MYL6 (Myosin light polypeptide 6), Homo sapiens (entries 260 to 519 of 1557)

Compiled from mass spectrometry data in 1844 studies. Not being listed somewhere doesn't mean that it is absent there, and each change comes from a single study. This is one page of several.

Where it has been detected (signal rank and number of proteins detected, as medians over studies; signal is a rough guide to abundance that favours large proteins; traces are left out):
- lymph node  #98 of 2000 (1 study)
- valve interstitial cells  #190 of 7600 (1 study)
- NCI-H1975 cells  #160 of 5500 (2 studies, 150 to 180)
- pheochromocytoma cells  #130 of 3600 (1 study)
- LN-18 cells  #100 of 2300 (1 study)
- BxPC-3 cells  #120 of 2800 (4 studies, 89 to 120)
- NCI-H23 cells  #160 of 5400 (2 studies, 160 to 170)
- HFFF2 cells  #180 of 6700 (1 study)
- alveoli  #83 of 1400 (1 study)
- B-ALL cells  #95 of 1800 (1 study)
- BLM cells  #200 of 7700 (1 study)
- iPSC-derived astrocytes  #180 of 6800 (4 studies, 120 to 470)
- peripheral blood leukocytes  #140 of 4100 (1 study)
- Huh7 cells (Homo sapiens with Zika virus)  #96 of 1800 (1 study)
- endometrium  #140 of 4000 (1 study)
- aortic valve  #140 of 3800 (1 study)
- bone marrow mesenchymal stem cells  #140 of 4000 (3 studies, 4 to 3000)
- colon mucosa  #140 of 3700 (4 studies, 19 to 200)
- lung airway cells  #88 of 1500 (1 study)
- pancreatic stellate cells  #120 of 2600 (2 studies, 43 to 190)
- ovary  #140 of 3600 (2 studies, 97 to 180)
- terminal ileum  #90 of 1500 (1 study)
- MelJuSo cells  #160 of 5000 (2 studies, 97 to 230)
- ERα-CALUX cells  #160 of 4700 (1 study)
- LOUCY cells  #140 of 3600 (1 study)
- coronary artery  #69 of 880 (1 study)
- DKFZ-BT40 cells  #180 of 5600 (1 study)
- EBC-1 cells  #160 of 5000 (2 studies, 150 to 180)
- CD34+ hematopoietic stem/progenitor cells  #200 of 7000 (1 study)
- iPSC-derived podocytes  #140 of 3400 (1 study)
- endometrial organoids  #77 of 1100 (1 study)
- stratum corneum  #140 of 3500 (1 study)
- thoracic aorta  #200 of 6800 (1 study)
- HEK293 Flp-In cells  #220 of 8400 (1 study)
- tumor  #190 of 6200 (1 study)
- ML-2 cells  #180 of 5800 (1 study)
- epithelial cells  #130 of 2900 (1 study)
- honeycomb cyst airway  #140 of 3500 (1 study)
- endometrial stromal cells  #87 of 1300 (1 study)
- Flp-In 293 cells  #210 of 7700 (1 study)
- skin-derived mast cells  #160 of 4100 (1 study)
- HFE cells  #100 of 1700 (1 study)
- TIG-3 cells  #200 of 6700 (1 study)
- nasal mucosa  #120 of 2400 (2 studies, 28 to 220)
- iPSC-derived midbrain dopaminergic neurons  #210 of 6800 (2 studies, 200 to 220)
- ECRF24 cells  #140 of 3300 (1 study)
- ReN-derived astrocytes  #120 of 2300 (1 study)
- intracellular in epithelial cells (Pseudomonas aeruginosa with Homo sapiens)  #170 of 4200 (1 study)
- BEAS-2B cells  #130 of 2500 (3 studies, 28 to 690)
- HSMM-C3 cells  #160 of 4100 (1 study)
- MDA-MB-231 cells  #160 of 4200 (39 studies, middle half 82 to 320)
- cardiac microtissue  #150 of 3300 (1 study)
- ocular surface  #100 of 1600 (1 study)
- MV4-11 cells  #210 of 6300 (6 studies, 140 to 1200)
- hepatocyte spheroids  #150 of 3200 (3 studies, 93 to 380)
- embryo  #90 of 1200 (1 study)
- cytotrophoblast progenitor cells  #140 of 2900 (1 study)
- liver sinusoidal endothelial cells  #220 of 6800 (1 study)
- MD55A3 cells  #230 of 7700 (1 study)
- HGEK-16 gingival keratinocytes (Homo sapiens with Aggregatibacter actinomycetemcomitans)  #150 of 3300 (1 study)
- NT2 cells  #210 of 6100 (2 studies, 150 to 270)
- meninges  #140 of 2800 (2 studies, 120 to 160)
- lung adenocarcinoma cells  #200 of 5600 (3 studies, 110 to 240)
- thyroid  #120 of 1900 (3 studies, 99 to 190)
- foreskin fibroblasts  #150 of 3000 (3 studies, 15 to 260)
- CD8+ CAR-T cells  #220 of 6400 (1 study)
- skin  #110 of 1800 (16 studies, middle half 86 to 160)
- Capan-2 cells  #130 of 2400 (3 studies, 120 to 160)
- melanoma  #230 of 7300 (3 studies, 95 to 550)
- HPAF-II cells  #170 of 3800 (2 studies, 110 to 220)
- RS4;11 cells  #210 of 5800 (1 study)
- carotid atherosclerotic plaque  #150 of 3000 (2 studies, 120 to 180)
- N/TERT keratinocytes  #190 of 4700 (1 study)
- RD cells  #240 of 7700 (2 studies, 210 to 270)
- HGEK-16 gingival keratinocytes (Homo sapiens with Aggregatibacter aphrophilus)  #160 of 3300 (1 study)
- HaCaT cells  #120 of 1900 (9 studies, middle half 93 to 330)
- differentiated SH-SY5Y cells  #100 of 1300 (1 study)
- glomerulus  #110 of 1600 (6 studies, 19 to 180)
- H4 cells  #200 of 5100 (1 study)
- frontal lobe  #150 of 3000 (1 study)
- iPSC-derived cardiomyocyte differentiation culture  #180 of 4400 (1 study)
- THP-1 cells (Homo sapiens with Semliki Forest virus)  #200 of 4900 (1 study)
- H226 cells  #160 of 3100 (1 study)
- kidney tubulointerstitium  #240 of 6800 (1 study)
- CD4+ T cells  #150 of 2700 (5 studies, 38 to 1600)
- WM239A cells  #240 of 7200 (1 study)
- Huh7 cells (Homo sapiens with Poliovirus)  #120 of 1800 (1 study)
- brainstem organoids  #160 of 3000 (1 study)
- ALL-SIL cells  #160 of 3300 (1 study)
- Jurkat cells  #200 of 5000 (20 studies, middle half 120 to 290)
- A375R cells  #220 of 5600 (1 study)
- OVCAR-8 cells  #220 of 6000 (3 studies, 58 to 620)
- LS1034 cells  #260 of 7900 (1 study)
- high-grade glioma  #170 of 3500 (2 studies, 120 to 220)
- oral squamous cell carcinoma tissue  #120 of 1700 (1 study)
- colorectal cancer organoids  #200 of 4600 (4 studies, 36 to 420)
- OVSAHO cells  #210 of 5000 (1 study)
- pelvis bone marrow  #220 of 5500 (1 study)
- NCI-H2030 cells  #220 of 5600 (2 studies, 200 to 250)
- lentoid bodies  #280 of 8700 (1 study)
- NIH:OVCAR-3 cells  #210 of 4900 (1 study)
- PL-21 cells  #230 of 5700 (1 study)
- placenta  #120 of 1600 (3 studies, 17 to 200)
- Huh7 cells (Homo sapiens with Dengue virus)  #130 of 1800 (1 study)
- HSC-6 cells  #170 of 3200 (1 study)
- BT-20 cells  #240 of 6000 (2 studies, 52 to 420)
- tooth dentine  #33 of 120 (1 study)
- MCF10A cells  #180 of 3400 (11 studies, middle half 120 to 230)
- CD34+ bone marrow cells  #200 of 4100 (1 study)
- NALM-6 cells  #280 of 8100 (1 study)
- bone marrow leukemic blasts  #140 of 2200 (1 study)
- H9 embryonic stem cells  #210 of 4600 (1 study)
- Ramos cells  #210 of 4500 (5 studies, 110 to 260)
- SW1990 cells  #260 of 7000 (1 study)
- SW1463 cells  #290 of 8600 (1 study)
- NCI-H660 cells  #300 of 9500 (1 study)
- glioma stem cells  #260 of 7000 (3 studies, 120 to 570)
- A549 cells (Homo sapiens with Influenza A virus)  #260 of 7100 (4 studies, 240 to 550)
- RPE1 cells  #170 of 3000 (6 studies, 14 to 370)
- epidermis  #120 of 1400 (4 studies, 78 to 280)
- A431/CCKBR cells  #190 of 3500 (1 study)
- air-liquid interface bronchial epithelial cultures (Homo sapiens with Rhinovirus C)  #140 of 1900 (1 study)
- epiretinal membrane  #110 of 1200 (1 study)
- pleura  #240 of 5500 (1 study)
- SD-1 cells  #240 of 5700 (1 study)
- A549-ACE2 cells (Homo sapiens with Severe acute respiratory syndrome coronavirus 2)  #240 of 5700 (3 studies, 110 to 2300)
- lung fibroblasts on scaffold  #63 of 390 (1 study)
- anterior lens capsule  #240 of 5500 (1 study)
- CCRF-CEM cells  #190 of 3600 (1 study)
- breast  #160 of 2600 (5 studies, 66 to 380)
- HGEK-16 gingival keratinocytes  #180 of 3100 (1 study)
- tumor-associated macrophages  #220 of 4700 (2 studies, 200 to 240)
- OE19 cells  #180 of 3200 (1 study)
- dental pulp  #95 of 870 (1 study)
- subcutaneous adipose tissue  #180 of 3100 (4 studies, 59 to 570)
- differentiated neurons  #180 of 3200 (1 study)
- MFM223 and MDA-MB-231 cells  #270 of 6900 (1 study)
- ChiPS4 cells  #200 of 3900 (1 study)
- ileal surface epithelium  #110 of 1100 (1 study)
- SK-N-SH cells (Homo sapiens with Severe acute respiratory syndrome coronavirus 2)  #220 of 4600 (1 study)
- small airway  #170 of 2600 (1 study)
- MOLT-16 cells  #190 of 3400 (1 study)
- KBM-7 cells  #290 of 7500 (1 study)
- pluripotent stem cells  #250 of 5600 (1 study)
- telencephalic organoids  #250 of 5900 (1 study)
- amygdala  #140 of 1700 (1 study)
- Mono-Mac-6 cells  #260 of 6000 (1 study)
- T47D cells  #220 of 4300 (8 studies, middle half 160 to 650)
- Huh7 cells  #270 of 6500 (14 studies, middle half 150 to 440)
- induced pluripotent stem cells  #280 of 7000 (20 studies, middle half 200 to 710)
- A549 cells  #260 of 6200 (31 studies, middle half 150 to 440)
- HMy2.C1R cells  #290 of 7700 (1 study)
- A549-ACE2 cells  #250 of 5700 (3 studies, 110 to 2900)
- MNT-1 cells  #250 of 5800 (2 studies, 180 to 320)
- HCC38 cells  #100 of 960 (1 study)
- craniopharyngioma  #200 of 3600 (1 study)
- Calu-3 cells (Homo sapiens with Severe acute respiratory syndrome coronavirus 2)  #290 of 7400 (4 studies, 79 to 620)
- SCC-25 cells  #190 of 3300 (1 study)
- SiHa cells  #130 of 1400 (1 study)
- SW48 cells  #200 of 3400 (1 study)
- SeAx cells  #200 of 3500 (1 study)
- SW480 cells  #280 of 6700 (8 studies, middle half 210 to 660)
- RPMI-8226 cells  #240 of 4900 (3 studies, 95 to 380)
- SUP-T1 cells  #180 of 2700 (2 studies, 160 to 200)
- MIA PaCa-2 cells  #240 of 5000 (12 studies, middle half 170 to 370)
- glioblastoma stem cells  #190 of 2900 (2 studies, 140 to 230)
- spleen  #200 of 3200 (1 study)
- diffuse intrinsic pontine glioma cells  #180 of 2600 (1 study)
- kidney cortex  #210 of 3600 (2 studies, 93 to 320)
- microglia  #300 of 7200 (1 study)
- iPSC-derived retinal pigment epithelium  #300 of 7600 (1 study)
- SUIT-2 cells  #170 of 2300 (2 studies, 150 to 190)
- vertebra bone marrow  #260 of 5400 (1 study)
- HGEK-16 gingival keratinocytes (Homo sapiens with Aggregatibacter aphrophilus with Aggregatibacter actinomycetemcomitans)  #200 of 3300 (1 study)
- A375 cells  #260 of 5500 (15 studies, middle half 210 to 480)
- HL-60 cells  #240 of 4500 (6 studies, 57 to 900)
- brown adipocytes  #200 of 3100 (1 study)
- cardiac fibroblasts  #200 of 3200 (2 studies, 49 to 360)
- exocrine pancreas parenchyma  #180 of 2500 (1 study)
- KARPAS-45 cells  #210 of 3400 (1 study)
- DLD-1 cells  #230 of 4200 (8 studies, middle half 150 to 280)
- kidney  #190 of 2700 (8 studies, middle half 140 to 240)
- PSN1 cells  #340 of 8900 (1 study)
- prostate tumor xenograft  #140 of 1500 (1 study)
- T2 cells  #250 of 4700 (1 study)
- pericytes (Homo sapiens with Severe acute respiratory syndrome coronavirus 2)  #290 of 6500 (1 study)
- fibroblasts (Homo sapiens with Murine respirovirus)  #310 of 7300 (1 study)
- hTERT-BJ-5ta fibroblasts  #180 of 2300 (1 study)
- macrophages  #220 of 3600 (2 studies, 80 to 360)
- lymphoma cell lines  #350 of 9100 (1 study)
- myocardium  #200 of 2800 (1 study)
- fibroblasts (Homo sapiens with human cytomegalovirus)  #300 of 6600 (1 study)
- monocytes (Homo sapiens with Zika virus)  #200 of 2800 (1 study)
- H1944 cells  #190 of 2700 (1 study)
- HCT116 cells  #270 of 5300 (33 studies, middle half 180 to 360)
- MOLM-13 cells  #260 of 4800 (4 studies, 150 to 620)
- HepaRG cells  #180 of 2200 (3 studies, 150 to 210)
- iPSC-derived skeletal muscle cells  #130 of 1200 (1 study)
- SK-MEL-2 cells  #300 of 6600 (1 study)
- Ewing sarcoma cells  #320 of 7300 (1 study)
- iPSC-derived neural stem cells  #150 of 1500 (1 study)
- PC-3 cells  #270 of 5200 (11 studies, middle half 150 to 310)
- arterial media  #98 of 670 (1 study)
- MKN45 cells  #190 of 2400 (1 study)
- ovarian carcinoma  #250 of 4400 (1 study)
- iris  #200 of 2800 (1 study)
- visceral adipose tissue  #180 of 2300 (3 studies, 56 to 230)
- glioblastoma  #220 of 3400 (8 studies, middle half 160 to 450)
- AMO-1 cells  #240 of 3900 (2 studies, 83 to 400)
- HT-29 cells  #320 of 7100 (6 studies, 96 to 760)
- MOLT-4 cells  #290 of 5600 (2 studies, 130 to 440)
- vestibular schwannoma  #89 of 530 (1 study)
- gastric tumor tissue immune cells  #160 of 1600 (1 study)
- left atrium  #280 of 5300 (1 study)
- P12-ICHIKAWA cells  #220 of 3300 (1 study)
- EOL-1 cells  #300 of 5900 (1 study)
- medulloblastoma tumor  #350 of 8300 (1 study)
- H4 neuroglioma cells  #230 of 3500 (1 study)
- iPSC-derived neural stem cells (Homo sapiens with Dengue virus)  #150 of 1500 (1 study)
- glioblastoma tumor  #220 of 3100 (1 study)
- ME-1 cells  #300 of 5800 (1 study)
- T24 cells  #260 of 4400 (4 studies, 26 to 3800)
- OCI-AML5 cells  #300 of 5900 (1 study)
- dermal interstitial fluid  #140 of 1300 (1 study)
- NCI-H838 cells  #220 of 3100 (1 study)
- OKF6/TERT1 cells  #260 of 4100 (1 study)
- double-positive cells  #300 of 5800 (1 study)
- skin tumor  #240 of 3500 (2 studies, 110 to 370)
- THP-1 cells  #270 of 4400 (19 studies, middle half 130 to 430)
- PLB-985 cells  #310 of 5900 (1 study)
- articular cartilage  #250 of 3800 (2 studies, 160 to 330)
- mitral valve  #180 of 1900 (2 studies, 140 to 210)
- OV81.2 cells  #350 of 7200 (1 study)
- KG-1a cells  #320 of 6000 (1 study)
- patient-derived glioblastoma cells  #260 of 4100 (1 study)
- HPB-ALL cells  #240 of 3200 (1 study)
- SiHa cells (Homo sapiens with Human papillomavirus type 16)  #260 of 3900 (1 study)
- skull bone marrow  #270 of 4300 (1 study)
- LM3 cells  #300 of 5300 (1 study)
- blastocyst  #320 of 5800 (1 study)
- tear fluid and conjunctival cells  #140 of 1100 (1 study)
- embryonic stem cells  #350 of 7100 (6 studies, 170 to 2000)
- SEM cells  #380 of 8100 (1 study)
- gastric cancer cell lines  #360 of 7500 (1 study)
- MM6 cells  #320 of 5900 (1 study)
- SKM-1 cells  #330 of 6000 (1 study)
- Panc 10.05 cells  #310 of 5500 (1 study)
- neural stem cell spheroids  #220 of 2600 (1 study)
- cultured cancer cells  #390 of 8300 (1 study)
- SF188 cells  #220 of 2800 (1 study)
- MKL-1 cells (Homo sapiens with Merkel cell polyomavirus)  #270 of 3900 (1 study)
- AC16 cells (Homo sapiens with Severe acute respiratory syndrome coronavirus 2)  #280 of 4400 (1 study)
- cardiac organoids  #310 of 5200 (2 studies, 200 to 420)
- iPSC-derived cardiac cells  #360 of 6800 (1 study)
- NT2-D1 cells  #300 of 4800 (1 study)
- HMEC-1 cells  #250 of 3300 (1 study)
- upper respiratory tract swabs (Homo sapiens with Severe acute respiratory syndrome coronavirus 2)  #150 of 1200 (1 study)
- HaCaT cells (Homo sapiens with Human alphaherpesvirus 1)  #330 of 5800 (1 study)
- 143B cells  #290 of 4500 (1 study)
- muscle-tendon tissue  #240 of 3000 (1 study)